Sus scrofa Phosphatidylinositol 4-phosphate 5-kinase type-1 gamma isoform 2 (PIP5K1C) [I3LMQ5]

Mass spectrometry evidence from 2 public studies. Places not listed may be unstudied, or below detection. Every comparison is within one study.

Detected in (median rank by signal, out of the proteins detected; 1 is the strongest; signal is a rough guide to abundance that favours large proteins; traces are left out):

- caudate nucleus	rank 1300 of 5100 (1 study)
- cerebral cortex	rank 1400 of 4600 (1 study)
- pituitary gland	rank 3500 of 6400 (1 study)